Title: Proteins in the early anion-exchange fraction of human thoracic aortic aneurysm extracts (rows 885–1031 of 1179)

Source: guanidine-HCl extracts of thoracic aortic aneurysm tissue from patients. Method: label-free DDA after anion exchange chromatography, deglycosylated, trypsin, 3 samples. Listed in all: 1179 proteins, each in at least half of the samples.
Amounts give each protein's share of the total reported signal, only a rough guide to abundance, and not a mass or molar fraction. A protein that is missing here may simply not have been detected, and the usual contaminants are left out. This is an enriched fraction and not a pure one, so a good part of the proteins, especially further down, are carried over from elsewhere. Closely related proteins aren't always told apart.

885. IGHV1-46/IGHV1-69/IGHV1-8/… Immunoglobulin heavy variable 1-46: 8.1 ppm, usual location: secreted and cell membrane
886. C1QA Complement C1q subcomponent subunit A: 8 ppm, usual location: secreted and cell surface
887. ISLR Immunoglobulin superfamily containing leucine-rich repeat protein: 8 ppm, usual location: secreted
888. PCBP2 Poly(rC)-binding protein 2: 8 ppm, usual location: nucleus and cytoplasm
889. SF3B2 Splicing factor 3B subunit 2: 8 ppm, detected in 2 of 3, usual location: nucleus
890. SDF4 45 kDa calcium-binding protein: 8 ppm, usual location: Golgi and cytoplasm
891. UBAC1 Ubiquitin-associated domain-containing protein 1: 7.9 ppm, usual location: cytoplasm
892. CTSG Cathepsin G: 7.9 ppm, detected in 2 of 3, usual location: cell membrane and cytoplasmic granule
893. ANXA7 Annexin A7: 7.9 ppm
894. PSMC6 26S proteasome regulatory subunit 10B: 7.9 ppm, usual location: cytoplasm and nucleus
895. HADH Hydroxyacyl-coenzyme A dehydrogenase, mitochondrial: 7.9 ppm, usual location: mitochondrion
896. LIMCH1 LIM and calponin homology domains-containing protein 1: 7.8 ppm, usual location: cytoplasm and cytoskeleton
897. LAP3 Cytosol aminopeptidase: 7.8 ppm, usual location: cytoplasm
898. HSPB7 Heat shock protein beta-7: 7.8 ppm, usual location: cytoplasm and nucleus
899. ACLY ATP-citrate synthase: 7.8 ppm, usual location: cytoplasm and cytosol
900. ARCN1 Coatomer subunit delta: 7.7 ppm, usual location: cytoplasm and Golgi
901. IGFALS Insulin-like growth factor-binding protein complex acid labile subunit: 7.7 ppm, usual location: secreted and extracellular space
902. GRB2 Growth factor receptor-bound protein 2: 7.6 ppm, usual location: nucleus and cytoplasm
903. PHB2 Prohibitin-2: 7.6 ppm, usual location: mitochondrion and cytoplasm
904. DIABLO Diablo IAP-binding mitochondrial protein: 7.6 ppm, usual location: mitochondrion and cytoplasm
905. PSMB7 Proteasome subunit beta type-7: 7.6 ppm, usual location: cytoplasm and nucleus
906. IGHV3-9/IGHV3-43D Immunoglobulin heavy variable 3-9: 7.5 ppm, usual location: secreted and cell membrane
907. ATP5F1C ATP synthase F(1) complex subunit gamma, mitochondrial: 7.5 ppm, usual location: mitochondrion
908. RPS4X/RPS4Y1 Small ribosomal subunit protein eS4, X isoform: 7.5 ppm, usual location: cytoplasm and nucleus
909. TUFM Elongation factor Tu, mitochondrial: 7.5 ppm, usual location: mitochondrion
910. H1-0 Histone H1.0: 7.5 ppm, usual location: nucleus and chromosome
911. FYCO1 FYVE and coiled-coil domain-containing protein 1: 7.4 ppm, usual location: cytoplasmic vesicle and autophagosome
912. PLCD1 1-phosphatidylinositol 4,5-bisphosphate phosphodiesterase delta-1: 7.4 ppm
913. SYNE2 Nesprin-2: 7.4 ppm, usual location: nucleus and sarcoplasmic reticulum membrane
914. MXRA7 Matrix-remodeling-associated protein 7: 7.4 ppm, detected in 2 of 3, usual location: membrane
915. ZC3H15 Zinc finger CCCH domain-containing protein 15: 7.3 ppm, usual location: cytoplasm and nucleus
916. STAB1 Stabilin-1: 7.3 ppm, detected in 2 of 3, usual location: membrane
917. C11orf96 Uncharacterized protein C11orf96: 7.3 ppm, detected in 2 of 3, usual location: cytoplasm
918. PHB1 Prohibitin 1: 7.2 ppm, usual location: mitochondrion and nucleus
919. CPB2 Carboxypeptidase B2: 7.2 ppm, usual location: secreted
920. EIF1AD Probable RNA-binding protein EIF1AD: 7.1 ppm, usual location: nucleus
921. SSR4 Translocon-associated protein subunit delta: 7.1 ppm, usual location: endoplasmic reticulum
922. SETD7 Histone-lysine N-methyltransferase SETD7: 7.1 ppm, usual location: nucleus and chromosome
923. PRKAR1A cAMP-dependent protein kinase type I-alpha regulatory subunit: 7.1 ppm, usual location: cell membrane
924. NARS1 Asparagine--tRNA ligase, cytoplasmic: 7 ppm, usual location: cytoplasm
925. ORM2 Alpha-1-acid glycoprotein 2: 7 ppm, usual location: secreted
926. NUTF2 Nuclear transport factor 2: 6.9 ppm, usual location: cytoplasm and cytosol
927. EIF2S2 Eukaryotic translation initiation factor 2 subunit 2: 6.9 ppm, usual location: cytoplasm and cytosol
928. GALM Galactose mutarotase: 6.8 ppm, usual location: cytoplasm
929. LRRC17 Leucine-rich repeat-containing protein 17: 6.8 ppm, usual location: secreted and extracellular space
930. PA2G4 Proliferation-associated protein 2G4: 6.8 ppm, usual location: cytoplasm and nucleus
931. TMED9 Transmembrane emp24 domain-containing protein 9: 6.8 ppm, usual location: endoplasmic reticulum and Golgi
932. PSMB2 Proteasome subunit beta type-2: 6.8 ppm, usual location: cytoplasm and nucleus
933. CMA1 Chymase: 6.7 ppm, detected in 2 of 3, usual location: secreted and cytoplasmic granule
934. DDOST Dolichyl-diphosphooligosaccharide--protein glycosyltransferase 48 kDa subunit: 6.7 ppm, usual location: endoplasmic reticulum
935. COL5A1 Collagen alpha-1(V) chain: 6.7 ppm, usual location: secreted and extracellular space
936. LGALS3 Galectin-3: 6.6 ppm, detected in 2 of 3, usual location: cytoplasm and nucleus
937. STAT3 Signal transducer and activator of transcription 3: 6.6 ppm, usual location: cytoplasm and nucleus
938. DDB1 DNA damage-binding protein 1: 6.6 ppm, usual location: cytoplasm and nucleus
939. PLEK Pleckstrin: 6.6 ppm, detected in 2 of 3
940. CETN2/CETN1 Centrin-2: 6.5 ppm, usual location: cytoplasm and cytoskeleton
941. VAT1L Synaptic vesicle membrane protein VAT-1 homolog-like: 6.5 ppm, detected in 2 of 3
942. CFL2 Cofilin-2: 6.5 ppm, usual location: nucleus and cytoplasm
943. EIF5B Eukaryotic translation initiation factor 5B: 6.5 ppm, usual location: cytoplasm
944. AKR1C3/AKR1C4 Aldo-keto reductase family 1 member C3: 6.4 ppm, usual location: cytoplasm
945. PTGIS Prostacyclin synthase: 6.3 ppm, usual location: endoplasmic reticulum
946. SUB1 Activated RNA polymerase II transcriptional coactivator p15: 6.3 ppm, usual location: nucleus
947. ECHS1 Enoyl-CoA hydratase, mitochondrial: 6.3 ppm, usual location: mitochondrion
948. SQOR Sulfide:quinone oxidoreductase, mitochondrial: 6.3 ppm, detected in 2 of 3, usual location: mitochondrion
949. ACP1 Low molecular weight phosphotyrosine protein phosphatase: 6.3 ppm, usual location: cytoplasm
950. RIC8A Chaperone Ric-8A: 6.2 ppm, usual location: cytoplasm and cell cortex
951. GPC6 Glypican-6: 6.2 ppm, usual location: cell membrane and secreted
952. GBP1/GBP3 Guanylate-binding protein 1: 6.1 ppm, usual location: cytoplasmic vesicle membrane and Golgi
953. CPE Carboxypeptidase E: 6.1 ppm, detected in 2 of 3, usual location: cytoplasmic vesicle and secretory vesicle
954. ITLN1 Intelectin-1: 6 ppm, detected in 2 of 3, usual location: cell membrane and secreted
955. PITHD1 PITH domain-containing protein 1: 6 ppm, usual location: cytoplasm
956. STIP1 Stress-induced-phosphoprotein 1: 6 ppm, usual location: cytoplasm and nucleus
957. HNRNPH3 Heterogeneous nuclear ribonucleoprotein H3: 6 ppm, usual location: nucleus
958. USO1 General vesicular transport factor p115: 5.9 ppm, usual location: cytoplasm and cytosol
959. RPS5 Small ribosomal subunit protein uS7: 5.9 ppm, usual location: cytoplasm and nucleus
960. RPLP2 Large ribosomal subunit protein P2: 5.9 ppm
961. EIF4A1 Eukaryotic initiation factor 4A-I: 5.8 ppm, usual location: cytoplasm and perinuclear region
962. MAPRE2 Microtubule-associated protein RP/EB family member 2: 5.8 ppm, usual location: cytoplasm and cytoskeleton
963. IMMT MICOS complex subunit MIC60: 5.8 ppm, usual location: mitochondrion
964. SSH3 Protein phosphatase Slingshot homolog 3: 5.8 ppm, detected in 2 of 3, usual location: cytoplasm and cytoskeleton
965. TRIP10 Cdc42-interacting protein 4: 5.8 ppm, usual location: cytoplasm and cytoskeleton
966. ATP6V1A V-type proton ATPase catalytic subunit A: 5.7 ppm, usual location: cytoplasm and cytosol
967. BIN1 Myc box-dependent-interacting protein 1: 5.7 ppm, usual location: nucleus and cytoplasm
968. PCDH7 Protocadherin-7: 5.7 ppm, detected in 2 of 3, usual location: cell membrane
969. PEA15 Astrocytic phosphoprotein PEA-15: 5.7 ppm, usual location: cytoplasm
970. DDX19A/DDX19B ATP-dependent RNA helicase DDX19A: 5.7 ppm, detected in 2 of 3, usual location: cytoplasm and nucleus
971. RPL7A Large ribosomal subunit protein eL8: 5.6 ppm, usual location: cytoplasm
972. TPD52L2 Tumor protein D54: 5.6 ppm, detected in 2 of 3
973. GPX4 Phospholipid hydroperoxide glutathione peroxidase GPX4: 5.5 ppm, usual location: mitochondrion and cytoplasm
974. IGHV3-49 Immunoglobulin heavy variable 3-49: 5.5 ppm, usual location: secreted and cell membrane
975. SELENOP Selenoprotein P: 5.5 ppm, usual location: secreted
976. ELANE Neutrophil elastase: 5.4 ppm, detected in 2 of 3, usual location: cytoplasmic vesicle and phagosome
977. PRTN3 Myeloblastin: 5.4 ppm, detected in 2 of 3, usual location: cytoplasmic granule and secreted
978. VDAC3 Non-selective voltage-gated ion channel VDAC3: 5.4 ppm, usual location: mitochondrion and membrane
979. APPL1 DCC-interacting protein 13-alpha: 5.4 ppm, usual location: early endosome membrane and nucleus
980. CPNE1 Copine-1: 5.4 ppm, detected in 2 of 3, usual location: nucleus and cytoplasm
981. BAG2 BAG family molecular chaperone regulator 2: 5.4 ppm
982. PCNT Pericentrin: 5.3 ppm, usual location: cytoplasm and cytoskeleton
983. QPCT Glutaminyl-peptide cyclotransferase: 5.3 ppm, detected in 2 of 3, usual location: secreted
984. SH3GLB2 Endophilin-B2: 5.3 ppm, usual location: cytoplasm
985. PHGDH D-3-phosphoglycerate dehydrogenase: 5.3 ppm
986. HPRT1 Hypoxanthine-guanine phosphoribosyltransferase: 5.3 ppm, usual location: cytoplasm
987. PTGR1 Prostaglandin reductase 1: 5.2 ppm, usual location: cytoplasm
988. RNASE1 Ribonuclease pancreatic: 5.2 ppm, detected in 2 of 3, usual location: secreted
989. CTHRC1 Collagen triple helix repeat-containing protein 1: 5.2 ppm, usual location: secreted and extracellular space
990. PSMC3 26S proteasome regulatory subunit 6A: 5.1 ppm, usual location: cytoplasm and nucleus
991. SAE1 SUMO-activating enzyme subunit 1: 5.1 ppm, usual location: nucleus
992. SPR Sepiapterin reductase: 5 ppm, detected in 2 of 3, usual location: cytoplasm
993. SNX18 Sorting nexin-18: 5 ppm, usual location: endomembrane system and endosome membrane
994. EIF2S3/EIF2S3B Eukaryotic translation initiation factor 2 subunit 3: 5 ppm, usual location: cytoplasm and cytosol
995. DDT/DDTL D-dopachrome decarboxylase: 4.9 ppm, detected in 2 of 3, usual location: cytoplasm
996. VPS29 Vacuolar protein sorting-associated protein 29: 4.8 ppm, usual location: cytoplasm and membrane
997. HDAC2 Histone deacetylase 2: 4.7 ppm, usual location: nucleus and cytoplasm
998. RPS3A Small ribosomal subunit protein eS1: 4.7 ppm, detected in 2 of 3, usual location: cytoplasm and nucleus
999. OPTN Optineurin: 4.7 ppm, usual location: cytoplasm and perinuclear region
1000. PSMB4 Proteasome subunit beta type-4: 4.7 ppm, detected in 2 of 3, usual location: cytoplasm and nucleus
1001. CZIB CXXC motif containing zinc binding protein: 4.6 ppm, detected in 2 of 3
1002. CNP 2',3'-cyclic-nucleotide 3'-phosphodiesterase: 4.6 ppm, usual location: membrane and melanosome
1003. HNRNPUL2 Heterogeneous nuclear ribonucleoprotein U-like protein 2: 4.6 ppm, usual location: nucleus
1004. HLA-C HLA class I histocompatibility antigen, C alpha chain: 4.6 ppm, detected in 2 of 3, usual location: cell membrane and endoplasmic reticulum
1005. PDCD6 Programmed cell death protein 6: 4.6 ppm, detected in 2 of 3, usual location: endoplasmic reticulum and cytoplasmic vesicle
1006. TWF2 Twinfilin-2: 4.6 ppm, detected in 2 of 3, usual location: cytoplasm and cytoskeleton
1007. ADD3 Gamma-adducin: 4.5 ppm, detected in 2 of 3, usual location: cytoplasm and cytoskeleton
1008. GNB4 Guanine nucleotide-binding protein subunit beta-4: 4.5 ppm
1009. SRI Sorcin: 4.5 ppm, usual location: cytoplasm and sarcoplasmic reticulum membrane
1010. SARS1 Serine--tRNA ligase, cytoplasmic: 4.4 ppm, usual location: cytoplasm and nucleus
1011. ATP5MF ATP synthase F(0) complex subunit f, mitochondrial: 4.3 ppm, usual location: mitochondrion
1012. PHPT1 14 kDa phosphohistidine phosphatase: 4.3 ppm, detected in 2 of 3, usual location: cytoplasm
1013. ACTR1B Beta-centractin: 4.3 ppm, usual location: cytoplasm and cytoskeleton
1014. RAB5B Ras-related protein Rab-5B: 4.2 ppm, usual location: cell membrane and early endosome membrane
1015. PPP1R14A Protein phosphatase 1 regulatory subunit 14A: 4.2 ppm, usual location: cytoplasm
1016. RPS14 Small ribosomal subunit protein uS11: 4.2 ppm, detected in 2 of 3, usual location: cytoplasm and nucleus
1017. HAGH Hydroxyacylglutathione hydrolase, mitochondrial: 4.2 ppm, usual location: mitochondrion and cytoplasm
1018. RAI14 Ankycorbin: 4.2 ppm, usual location: cytoplasm and cytoskeleton
1019. CLIP1 CAP-Gly domain-containing linker protein 1: 4.2 ppm, usual location: cytoplasm and cytoskeleton
1020. RANBP3 Ran-binding protein 3: 4.2 ppm, detected in 2 of 3, usual location: cytoplasm and nucleus
1021. COL1A2 Collagen alpha-2(I) chain: 4.1 ppm, usual location: secreted and extracellular space
1022. TSN Translin: 4.1 ppm, detected in 2 of 3, usual location: cytoplasm and nucleus
1023. DUSP3 Dual specificity protein phosphatase 3: 4.1 ppm, usual location: nucleus and cytoplasm
1024. SEC23A Protein transport protein Sec23A: 4.1 ppm, usual location: cytoplasmic vesicle and copii-coated vesicle membrane
1025. NAPRT Nicotinate phosphoribosyltransferase: 4.1 ppm, detected in 2 of 3, usual location: cytoplasm and cytosol
1026. COPS6 COP9 signalosome complex subunit 6: 4.1 ppm, usual location: nucleus and cytoplasm
1027. ACADVL Very long-chain specific acyl-CoA dehydrogenase, mitochondrial: 4 ppm, detected in 2 of 3, usual location: mitochondrion
1028. EPDR1 Mammalian ependymin-related protein 1: 4 ppm, usual location: lysosome and secreted
1029. IAH1 Isoamyl acetate-hydrolyzing esterase 1 homolog: 4 ppm
1030. GLUD1/GLUD2 Glutamate dehydrogenase 1, mitochondrial: 4 ppm, usual location: mitochondrion and endoplasmic reticulum
1031. EIF3K Eukaryotic translation initiation factor 3 subunit K: 4 ppm, usual location: nucleus and cytoplasm